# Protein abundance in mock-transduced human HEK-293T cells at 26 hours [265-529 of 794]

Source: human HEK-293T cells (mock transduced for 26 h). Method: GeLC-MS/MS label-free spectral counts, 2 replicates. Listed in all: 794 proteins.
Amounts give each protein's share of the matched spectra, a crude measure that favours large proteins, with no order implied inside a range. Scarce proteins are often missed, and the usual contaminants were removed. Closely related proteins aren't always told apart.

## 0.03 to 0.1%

| gene name | protein id |
| --- | --- |
| AARS1 | P49588 |
| ACAT2 | Q9BWD1 |
| ACIN1 | Q9UKV3 |
| ACO2 | Q99798 |
| ACTN1 | P12814 |
| ACTR3 | P61158 |
| ADAR | P55265 |
| AGPS | O00116 |
| AIFM1 | O95831 |
| AIP | O00170 |
| ALDH18A1 | P54886 |
| ALDH9A1 | P49189 |
| ALDOC | P09972 |
| ANP32B | Q92688 |
| ANXA2 | P07355 |
| ANXA5 | P08758 |
| APEX1 | P27695 |
| ATP2A2 | P16615 |
| ATP5PO | P48047 |
| ATXN2L | Q8WWM7 |
| BAX | Q07812 |
| BOP1 | Q14137 |
| CAND1 | Q86VP6 |
| CANX | P27824 |
| CBS | P35520 |
| CBX3 | Q13185 |
| CCAR2 | Q8N163 |
| CCDC47 | Q96A33 |
| CCDC86 | Q9H6F5 |
| CHCHD3 | Q9NX63 |
| CHTOP | Q9Y3Y2 |
| CLIC1 | O00299 |
| COLGALT1 | Q8NBJ5 |
| COPS3 | Q9UNS2 |
| CORO1B | Q9BR76 |
| CORO1C | Q9ULV4 |
| COX4I1 | P13073 |
| COX5A | P20674 |
| CPNE1 | Q99829 |
| CPSF7 | Q8N684 |
| CSDE1 | O75534 |
| CTNNA1 | P35221 |
| CTTN | Q14247 |
| DAZAP1 | Q96EP5 |
| DBN1 | Q16643 |
| DBNL | Q9UJU6 |
| DCTN1 | Q14203 |
| DDX27 | Q96GQ7 |
| DDX3X | O00571 |
| DLAT | P10515 |
| DNAJB1 | P25685 |
| DNAJC7 | Q99615 |
| DNAJC8 | O75937 |
| DNM1L | O00429 |
| DUT | P33316 |
| DYNC1H1 | Q14204 |
| DYNC1LI1 | Q9Y6G9 |
| EBNA1BP2 | Q99848 |
| EDC4 | Q6P2E9 |
| EIF2B4 | Q9UI10 |
| EIF2S1 | P05198 |
| EIF3B | P55884 |
| EIF3H | O15372 |
| EIF4H | Q15056 |
| EIF5B | O60841 |
| ELAVL1 | Q15717 |
| ERH | P84090 |
| ETFB | P38117 |
| EXOSC6 | Q5RKV6 |
| FAF2 | Q96CS3 |
| FARSA | Q9Y285 |
| FEN1 | P39748 |
| FH | P07954 |
| FKBP10 | Q96AY3 |
| FTSJ3 | Q8IY81 |
| FUBP3 | Q96I24 |
| G3BP1 | Q13283 |
| GARS1 | P41250 |
| GART | P22102 |
| GCN1 | Q92616 |
| GDI2 | P50395 |
| GLO1 | Q04760 |
| GLUL | P15104 |
| GNL3 | Q9BVP2 |
| GPHN | Q9NQX3 |
| GPI | P06744 |
| H1-10 | Q92522 |
| H2AZ1 | P0C0S5 |
| HCFC1 | P51610 |
| HDGF | P51858 |
| HDLBP | Q00341 |
| HMGB2 | P26583 |
| HMGB3 | O15347 |
| HNRNPF | P52597 |
| HNRNPUL1 | Q9BUJ2 |
| HNRNPUL2 | Q1KMD3 |
| HSD17B10 | Q99714 |
| HSPA4L | O95757 |
| HSPH1 | Q92598 |
| HUWE1 | Q7Z6Z7 |
| IPO5 | O00410 |
| KCTD12 | Q96CX2 |
| KRI1 | Q8N9T8 |
| KRT18 | P05783 |
| KTN1 | Q86UP2 |
| LETM1 | O95202 |
| LMNA | P02545 |
| LUC7L3 | O95232 |
| MACROH2A1 | O75367 |
| MAP4 | P27816 |
| MAPK1 | P28482 |
| MARS1 | P56192 |
| MCM2 | P49736 |
| MCM4 | P33991 |
| MCM6 | Q14566 |
| MCM7 | P33993 |
| MDH1 | P40925 |
| MSN | P26038 |
| MYBBP1A | Q9BQG0 |
| MYL6 | P60660 |
| NAP1L1 | P55209 |
| NAP1L4 | Q99733 |
| NCAPD2 | Q15021 |
| NEFM | P07197 |
| NME2 | P22392 |
| NOC3L | Q8WTT2 |
| NOP2 | P46087 |
| NOP58 | Q9Y2X3 |
| NPM3 | O75607 |
| NUDC | Q9Y266 |
| NUDT21 | O43809 |
| NUP153 | P49790 |
| OGT | O15294 |
| PARK7 | Q99497 |
| PDE12 | Q6L8Q7 |
| PDHA1 | P08559 |
| PDHB | P11177 |
| PDLIM1 | O00151 |
| PEBP1 | P30086 |
| PELP1 | Q8IZL8 |
| PFAS | O15067 |
| PHB2 | Q99623 |
| POLDIP3 | Q9BY77 |
| PPA1 | Q15181 |
| PPAN | Q9NQ55 |
| PPM1G | O15355 |
| PRDX3 | P30048 |
| PRDX4 | Q13162 |
| PRKAR2A | P13861 |
| PRPF19 | Q9UMS4 |
| PRPF3 | O43395 |
| PRPF8 | Q6P2Q9 |
| PSMC2 | P35998 |
| PSMC3 | P17980 |
| PSMD1 | Q99460 |
| PSMD2 | Q13200 |
| PSMD4 | P55036 |
| PSMD6 | Q15008 |
| PSME3 | P61289 |
| PSPC1 | Q8WXF1 |
| PTGES3 | Q15185 |
| RAD50 | Q92878 |
| RBBP4 | Q09028 |
| RBM25 | P49756 |
| RBM39 | Q14498 |
| RBM4 | Q9BWF3 |
| RBM8A | Q9Y5S9 |
| RCC2 | Q9P258 |
| RDX | P35241 |
| RNH1 | P13489 |
| RPAP3 | Q9H6T3 |
| RPL15 | P61313 |
| RPL21 | P46778 |
| RPL23A | P62750 |
| RPL27A | P46776 |
| RPL31 | P62899 |
| RPL32 | P62910 |
| RPL34 | P49207 |
| RPL35 | P42766 |
| RPL36 | Q9Y3U8 |
| RPL36A | P83881 |
| RPL37 | P61927 |
| RPL9 | P32969 |
| RPLP0 | P05388 |
| RPN1 | P04843 |
| RPS16 | P62249 |
| RPS17 | P08708 |
| RPS18 | P62269 |
| RPS2 | P15880 |
| RPS21 | P63220 |
| RPS25 | P62851 |
| RPS26 | P62854 |
| RPS27 | P42677 |
| RPS3 | P23396 |
| RPS4X | P62701 |
| RPS9 | P46781 |
| RRP1 | P56182 |
| RRP9 | O43818 |
| RRS1 | Q15050 |
| RSL1D1 | O76021 |
| RTCB | Q9Y3I0 |
| SAE1 | Q9UBE0 |
| SAFB | Q15424 |
| SARNP | P82979 |
| SART3 | Q15020 |
| SCAMP3 | O14828 |
| SEC22B | O75396 |
| SEPTIN11 | Q9NVA2 |
| SET | Q01105 |
| SF3A3 | Q12874 |
| SF3B3 | Q15393 |
| SGTA | O43765 |
| SMC2 | O95347 |
| SMC3 | Q9UQE7 |
| SMC4 | Q9NTJ3 |
| SNRNP200 | O75643 |
| SNRPA | P09012 |
| SNRPA1 | P09661 |
| SNU13 | P55769 |
| SNX2 | O60749 |
| SOD1 | P00441 |
| SPTAN1 | Q13813 |
| SPTBN1 | Q01082 |
| SRP14 | P37108 |
| SRPRB | Q9Y5M8 |
| SRRM1 | Q8IYB3 |
| SRSF10 | O75494 |
| SRSF9 | Q13242 |
| SSBP1 | Q04837 |
| STOML2 | Q9UJZ1 |
| STRAP | Q9Y3F4 |
| SUB1 | P53999 |
| SUGT1 | Q9Y2Z0 |
| SYNE1 | Q8NF91 |
| TALDO1 | P37837 |
| TARDBP | Q13148 |
| TARS1 | P26639 |
| TBCA | O75347 |
| TCOF1 | Q13428 |
| TFRC | P02786 |
| TIMM44 | O43615 |
| TMPO | P42166 |
| TOMM34 | Q15785 |
| TOP1 | P11387 |
| TPM3 | P06753 |
| TRA2B | P62995 |
| TTN | Q8WZ42 |
| TUFM | P49411 |
| TXNDC5 | Q8NBS9 |
| UBA2 | Q9UBT2 |
| UBAP2L | Q14157 |
| UBE2M | P61081 |
| UBXN1 | Q04323 |
| UQCRC1 | P31930 |
| USP5 | P45974 |
| UTP18 | Q9Y5J1 |
| UTP3 | Q9NQZ2 |
| VAT1 | Q99536 |
| WARS1 | P23381 |
| XRN2 | Q9H0D6 |
| YARS1 | P54577 |
| YWHAG | P61981 |
| YWHAH | Q04917 |
| ZC3H15 | Q8WU90 |
| ZNF326 | Q5BKZ1 |